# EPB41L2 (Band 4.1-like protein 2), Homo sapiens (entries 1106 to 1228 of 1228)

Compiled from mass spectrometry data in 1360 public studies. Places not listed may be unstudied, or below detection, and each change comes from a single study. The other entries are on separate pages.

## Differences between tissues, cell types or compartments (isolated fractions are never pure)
100,000 g pellet vs 10,000 g pellet [extracellular vesicles from conditioned medium of human Jurkat cells]: 2x higher (n=3)
KURAMOCHI vs OVSAHO cells [Homo sapiens]: 2.2x higher (n=6)
KURAMOCHI vs NIHOVCAR3 cells [Homo sapiens]: 2.5x higher (n=6)
KURAMOCHI vs CAOV3 cells [Homo sapiens]: 2.8x higher (n=6)
liver sinusoidal endothelial cells vs hepatocytes [Homo sapiens]: 49x higher (n=3)
blood vessels vs alveoli [laser-microdissected formalin-fixed paraffin-embedded lung sections from people with idiopathic pulmonary fibrosis]: 1.9x higher (n=3)
MCF-7 vs HEK293 cells [Homo sapiens]: 3.2x lower (n=3)
hSYN1::dTomato+ neurons vs SOX2::EGFP+ progenitors at day 40 [Homo sapiens]: 1.9x lower (n=3)
hSYN1::dTomato+ neurons vs SOX2::EGFP+ progenitors at day 60 [Homo sapiens]: 2.1x lower (n=3)
hSYN1::dTomato+ neurons vs SOX2::EGFP+ progenitors at day 90 [Homo sapiens]: 2.1x lower (n=3)
ductal organoids vs exocrine tissue [Homo sapiens]: 7.9x higher (n=2)
islets vs exocrine tissue, non-pregnant [Homo sapiens]: 1.6x lower (n=6)
stroma vs tumor epithelium [Homo sapiens]: 5.9x higher (n=15)
SCC-25 cells vs HSC-6 cells [Homo sapiens]: quantified only in HSC-6 (n=3)
small extracellular vesicles vs cell lysate [human SW480 colorectal cancer cells]: 8.6x higher (n=3)
large extracellular vesicles vs cell lysate [human SW480 colorectal cancer cells]: 8.5x higher (n=3)
small membrane-bound remnants vs cell lysate [human SW480 colorectal cancer cells]: 4.4x higher (n=3)
small extracellular vesicles vs cell lysate [human SW620 colorectal cancer cells]: 7.3x higher (n=3)
large extracellular vesicles vs cell lysate [human SW620 colorectal cancer cells]: 6.7x higher (n=3)
small membrane-bound remnants vs cell lysate [human SW620 colorectal cancer cells]: 2.7x higher (n=3)
fibroblast-like synoviocytes vs mesenchymal stromal cells [Homo sapiens]: 2.4x higher (n=5)
extracellular vesicles vs whole cell lysate [Homo sapiens trophectoderm stem cells]: 17x higher (n=6)
type 2 vs type 1 fibres, before training [Homo sapiens]: 1.6x lower (n=4)
visceral vs subcutaneous adipose tissue [Homo sapiens]: 2.1x higher (n=32)
white matter vs cortex in control brain [laser-microdissected formalin-fixed post-mortem human brain tissue]: 4.5x higher (n=3)

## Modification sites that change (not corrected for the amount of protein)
K270 ubiquitination (GlyGly-lysine) (O43491): TRAF7 knockdown vs GFP shRNA control [human meningeal cells derived from primary cells, cultured in vitro]: 3.1x higher (n=3)
K447 acetylation (O43491): MS-275 (3 µM, 24 h) vs untreated [human HAP1 cells]: 1.3x higher (n=3)
S15 phosphorylation (O43491): vvDD-IL2 vaccinia virus infection vs mock [human PANC-1 pancreatic carcinoma cells]: 1.4x higher (n=4)
S151 phosphorylation (O43491): vvDD-IL2 vaccinia virus infection vs mock [human PANC-1 pancreatic carcinoma cells]: 2.3x higher (n=4)
S16 phosphorylation (O43491): vvDD-IL2 vaccinia virus infection vs mock [human PANC-1 pancreatic carcinoma cells]: 2x higher (n=4)
S170 phosphorylation (O43491): 10% serum (10 min) vs untreated [human DLD-1 cells]: 1.7x higher (n=4)
S170 phosphorylation (O43491): vvDD-IL2 vaccinia virus infection vs mock [human PANC-1 pancreatic carcinoma cells]: 2.7x higher (n=4)
S386 phosphorylation (O43491): DYRK1B-SFB overexpression (doxycycline, 36 h) vs DYRK1B control line [human RPE1 epithelial cells]: 1.7x higher (n=2)
S39 phosphorylation (O43491): SARS-CoV-2 infection (24 h) vs mock [human A549-ACE2 cells]: 1.6x higher (n=3)
S39 phosphorylation (O43491): long-term estrogen-deprived (LTED) cells in their own estrogen-free medium vs parental cells in normal medium [human MCF7 breast cancer cells]: 8.3x higher (n=3)
S39 phosphorylation (O43491): cisplatin for 24 h vs untreated, V5-CT45 cells [human OVCAR5 ovarian cancer cells]: 3.1x higher (n=4)
S39 phosphorylation (O43491): 2 µM rosiglitazone vs solvent control [differentiated human SGBS adipocytes at day 12]: 2.2x lower (n=4)
S39 phosphorylation (O43491): differentiated adipocytes (solvent) vs preadipocytes [differentiated human SGBS adipocytes at day 12 vs human SGBS preadipocytes]: 5x higher (n=4)
S402 phosphorylation (O43491): 10% serum (10 min) vs untreated [human DLD-1 cells]: 1.8x higher (n=4)
S47 phosphorylation (O43491): 10 µM L41 (72 h) vs untreated [human U251 glioblastoma cells]: 1.5x higher (n=4)
S513 phosphorylation (O43491): vvDD-IL2 vaccinia virus infection vs mock [human PANC-1 pancreatic carcinoma cells]: 3.4x higher (n=4)
S518 phosphorylation (O43491): vvDD-IL2 vaccinia virus infection vs mock [human PANC-1 pancreatic carcinoma cells]: 2.1x higher (n=4)
S529 phosphorylation (O43491): 10% serum (10 min) vs untreated [human HepG2 cells]: 55x higher (n=4)
S548 phosphorylation (O43491): 10% serum (10 min) vs untreated [human DLD-1 cells]: 1.6x higher (n=4)
S55 phosphorylation (O43491): 2 µM rosiglitazone vs solvent control [differentiated human SGBS adipocytes at day 12]: 2.1x higher (n=4)
S55 phosphorylation (O43491): differentiated adipocytes (solvent) vs preadipocytes [differentiated human SGBS adipocytes at day 12 vs human SGBS preadipocytes]: 2.5x lower (n=4)
S550 phosphorylation (O43491): okadaic acid vs untreated [human retinal pigment epithelial cells]: 1.9x higher (n=3)
S57 phosphorylation (O43491): differentiated adipocytes (solvent) vs preadipocytes [differentiated human SGBS adipocytes at day 12 vs human SGBS preadipocytes]: 5.3x higher (n=4)
S58 phosphorylation (O43491): Salmonella infection (30 min) vs uninfected [human HCT116 cells]: 2.6x lower (n=3)
S58 phosphorylation (O43491): okadaic acid vs untreated [human retinal pigment epithelial cells]: 1.4x higher (n=3)
S58 phosphorylation (O43491): differentiated adipocytes (solvent) vs preadipocytes [differentiated human SGBS adipocytes at day 12 vs human SGBS preadipocytes]: 4.5x higher (n=4)
S58 phosphorylation (O43491): SCF (30 min) vs untreated [human skin-derived mast cells cultured from skin]: quantified only in SCF 30 min (n=3)
S58 phosphorylation (O43491): SCF (30 min) vs untreated [human skin-derived mast cells cultured from foreskin tissue]: quantified only in SCF 30 min (n=3)
S598 phosphorylation (O43491): activation for 6 h vs unstimulated [human Jurkat T cells]: 2.2x higher (n=3)
S598 phosphorylation (O43491): MRTX1257 (24 h) vs DMSO [human MIA PaCa-2 pancreatic cancer cells]: 1.7x lower (n=4)
S598 phosphorylation (O43491): vvDD-IL2 vaccinia virus infection vs mock [human PANC-1 pancreatic carcinoma cells]: 1.3x higher (n=4)
S598 phosphorylation (O43491): USP7 inhibitor (4 h) vs untreated [human retinal pigment epithelial cells]: 1.3x lower (n=2)
S598 phosphorylation (O43491): 2 µM rosiglitazone vs solvent control [differentiated human SGBS adipocytes at day 12]: 3.5x lower (n=4)
S598 phosphorylation (O43491): differentiated adipocytes (solvent) vs preadipocytes [differentiated human SGBS adipocytes at day 12 vs human SGBS preadipocytes]: 4.7x higher (n=4)
S598 phosphorylation (O43491): 4 days vs 0 min of differentiation [human pluripotent stem cells differentiating into cerebral organoids]: 1.4x lower (n=4)
S598 phosphorylation (O43491): LB-100 (4 µM, 12 h) vs untreated [human SW-480 colorectal adenocarcinoma cells]: 1.7x higher (n=4)
S598 phosphorylation (O43491): lipid-tethered Siglec-9 glycopolypeptide vs vehicle, both with LPS for 5 min [CMAS knockout THP-1 macrophages stimulated with LPS]: 3.2x higher (n=3)
S614 phosphorylation (O43491): Salmonella infection (30 min) vs uninfected [human HCT116 cells]: 2.3x lower (n=3)
S614 phosphorylation (O43491): calcium ionophore-derived EVs (30 min) vs PBS [human HMEC-1 microvascular endothelial cells]: 2.4x lower (n=3)
S614 phosphorylation (O43491): DYRK1B-SFB overexpression (doxycycline, 36 h) vs DYRK1B control line [human RPE1 epithelial cells]: 1.5x lower (n=2)
S614 phosphorylation (O43491): hypoxia and glucose deprivation vs normoxia and glucose-replete [human T24 bladder cancer cells]: 2.4x lower (n=3)
S627 phosphorylation (O43491): 10% serum (10 min) vs untreated [human cardiac myocytes (HCM) in culture]: 6.5x higher (n=4)
S627 phosphorylation (O43491): 2 µM rosiglitazone vs solvent control [differentiated human SGBS adipocytes at day 12]: 2.5x lower (n=4)
S676 phosphorylation (O43491): 10% serum (10 min) vs untreated [human cardiac myocytes (HCM) in culture]: 2.6x lower (n=4)
S683 phosphorylation (O43491): 10% serum (10 min) vs untreated [human cardiac myocytes (HCM) in culture]: 3.1x lower (n=4)
S683 phosphorylation (O43491): 10% serum (10 min) vs untreated [human HaCaT cells]: 1.9x lower (n=4)
S683 phosphorylation (O43491): 10% serum (10 min) vs untreated [human MIA PaCa-2 cells]: 1.6x lower (n=4)
S683 phosphorylation (O43491): USP7 inhibitor (2 h) vs untreated [human retinal pigment epithelial cells]: 1.4x higher (n=3)
S683 phosphorylation (O43491): USP7 inhibitor (4 h) vs untreated [human retinal pigment epithelial cells]: 1.8x higher (n=2)
S683 phosphorylation (O43491): 2 µM rosiglitazone vs solvent control [differentiated human SGBS adipocytes at day 12]: 2x lower (n=4)
S683 phosphorylation (O43491): differentiated adipocytes (solvent) vs preadipocytes [differentiated human SGBS adipocytes at day 12 vs human SGBS preadipocytes]: 6.6x higher (n=4)
S683 phosphorylation (O43491): 8 days vs 0 min of differentiation [human pluripotent stem cells differentiating into cerebral organoids]: 1.6x higher (n=4)
S683 phosphorylation (O43491): 10 µM ALGERNON (72 h) vs untreated [human U251 glioblastoma cells]: 1.9x lower (n=4)
S715 phosphorylation (O43491): CT45 siRNA vs control siRNA, untreated [human 59M ovarian cancer cells]: 2.3x higher (n=4)
S715 phosphorylation (O43491): CT45 siRNA vs control siRNA, carboplatin [human 59M ovarian cancer cells]: 2.2x higher (n=4)
S715 phosphorylation (O43491): SARS-CoV-2 infection (24 h) vs mock [human A549-ACE2 cells]: 1.7x higher (n=3)
S715 phosphorylation (O43491): Salmonella infection (2 h) vs uninfected [human HCT116 cells]: 1.6x higher (n=3)
S715 phosphorylation (O43491): monkeypox virus infection (24 h) vs mock [human foreskin fibroblast HFF-1 cells]: 2.7x higher (n=5)
S715 phosphorylation (O43491): calcium ionophore-derived EVs (30 min) vs PBS [human HMEC-1 microvascular endothelial cells]: 1.5x higher (n=3)
S715 phosphorylation (O43491): PIM3 overexpression vs control [human liver cancer cells]: 1.6x higher (n=3)
S715 phosphorylation (O43491): lapatinib (24 h) vs DMSO [human OE19 oesophageal adenocarcinoma cells]: 2.5x lower (n=3)
S715 phosphorylation (O43491): cisplatin for 24 h vs untreated, V5-CT45 cells [human OVCAR5 ovarian cancer cells]: 2.7x lower (n=4)
S715 phosphorylation (O43491): additional 10% serum (10 min) vs untreated [human SU-DHL-4 cells]: 1300x lower (n=4)
S715 phosphorylation (O43491): MRTX1257 (72 h) vs DMSO [human SW837 colorectal cancer cells]: 1.9x lower (n=4)
S718 phosphorylation (O43491): CT45 siRNA vs control siRNA, carboplatin [human 59M ovarian cancer cells]: 1.9x higher (n=4)
S718 phosphorylation (O43491): Salmonella infection (30 min) vs uninfected [human HCT116 cells]: 2.7x lower (n=3)
S718 phosphorylation (O43491): Salmonella infection (2 h) vs uninfected [human HCT116 cells]: 2.5x lower (n=3)
S718 phosphorylation (O43491): 14H SGK inhibitor vs DMSO, both with IGF1 [human HEK293 cells]: 1.5x lower (n=3)
S718 phosphorylation (O43491): activation for 6 h vs unstimulated [human Jurkat T cells]: 2.1x higher (n=3)
S718 phosphorylation (O43491): activation for 18 h vs unstimulated [human Jurkat T cells]: 2.5x higher (n=3)
S718 phosphorylation (O43491): 4 days vs 0 min of differentiation [human pluripotent stem cells differentiating into cerebral organoids]: 1.3x lower (n=4)
S798 phosphorylation (O43491): 10% serum (10 min) vs untreated [human cardiac myocytes (HCM) in culture]: 46x higher (n=4)
S798 phosphorylation (O43491): SCF (30 min) vs untreated [human skin-derived mast cells cultured from skin]: quantified only in SCF 30 min (n=3)
S798 phosphorylation (O43491): SCF (30 min) vs untreated [human skin-derived mast cells cultured from foreskin tissue]: quantified only in SCF 30 min (n=3)
S828 phosphorylation (O43491): vvDD-IL2 vaccinia virus infection vs mock [human PANC-1 pancreatic carcinoma cells]: 1.6x lower (n=4)
S87 phosphorylation (O43491): Salmonella infection (30 min) vs uninfected [human HCT116 cells]: 2.5x higher (n=3)
S87 phosphorylation (O43491): Salmonella infection for 2 h vs 30 min [human HCT116 cells]: 1.7x lower (n=3)
S87 phosphorylation (O43491): calcium ionophore-derived EVs (30 min) vs PBS [human HMEC-1 microvascular endothelial cells]: 1.7x lower (n=3)
S87 phosphorylation (O43491): cisplatin for 24 h vs untreated, V5 control cells [human OVCAR5 ovarian cancer cells]: 2.1x lower (n=4)
S87 phosphorylation (O43491): cisplatin for 24 h vs untreated, V5-CT45 cells [human OVCAR5 ovarian cancer cells]: 3.1x lower (n=4)
S87 phosphorylation (O43491): 2 µM rosiglitazone vs solvent control [differentiated human SGBS adipocytes at day 12]: 2.8x higher (n=4)
S87 phosphorylation (O43491): 8 days vs 0 min of differentiation [human pluripotent stem cells differentiating into cerebral organoids]: 1.6x higher (n=4)
S87 phosphorylation (O43491): MRTX1257 (72 h) vs DMSO [human SW837 colorectal cancer cells]: 2x lower (n=4)
S87 phosphorylation (O43491): lipid-tethered Siglec-9 glycopolypeptide vs vehicle, both with LPS for 5 min [CMAS knockout THP-1 macrophages stimulated with LPS]: 1.4x lower (n=3)
S881 phosphorylation (O43491): 10% serum (10 min) vs untreated [human cardiac myocytes (HCM) in culture]: 8.3x higher (n=4)
T2 phosphorylation (O43491): vvDD-IL2 vaccinia virus infection vs mock [human PANC-1 pancreatic carcinoma cells]: 1.3x higher (n=4)
T510 phosphorylation (O43491): vvDD-IL2 vaccinia virus infection vs mock [human PANC-1 pancreatic carcinoma cells]: 2.1x higher (n=4)
T600 phosphorylation (O43491): 2 µM rosiglitazone vs solvent control [differentiated human SGBS adipocytes at day 12]: 2.4x lower (n=4)
T600 phosphorylation (O43491): differentiated adipocytes (solvent) vs preadipocytes [differentiated human SGBS adipocytes at day 12 vs human SGBS preadipocytes]: 4.9x higher (n=4)
T673 phosphorylation (O43491): 10% serum (10 min) vs untreated [human cardiac myocytes (HCM) in culture]: 3.3x lower (n=4)
T673 phosphorylation (O43491): 10% serum (10 min) vs untreated [human DLD-1 cells]: 33x lower (n=4)
T89 phosphorylation (O43491): HBSS starvation (1 h) vs fed DMEM [human A549 cells]: 1.7x higher (n=6)
T89 phosphorylation (O43491): activation for 6 h vs unstimulated [human Jurkat T cells]: 1.7x lower (n=3)
Y404 phosphorylation (O43491): additional 10% serum (10 min) vs untreated [human SU-DHL-4 cells]: 14x higher (n=4)
Y623 phosphorylation (O43491): osimertinib-resistant AZR3 vs sensitive parental, both DMSO-treated [human H1975 lung adenocarcinoma cells]: 2x lower (n=3)
Y623 phosphorylation (O43491): osimertinib-resistant AZR4 vs sensitive parental, both DMSO-treated [human H1975 lung adenocarcinoma cells]: 10x lower (n=3)
Y623 phosphorylation (O43491): copanlisib (24 h) vs vehicle control (24 h) [human pancreatic ductal adenocarcinoma cells]: 2.4x lower (n=3)
Y623 phosphorylation (O43491): copanlisib plus subasumstat (24 h) vs vehicle control (24 h) [human pancreatic ductal adenocarcinoma cells]: 2.3x lower (n=3)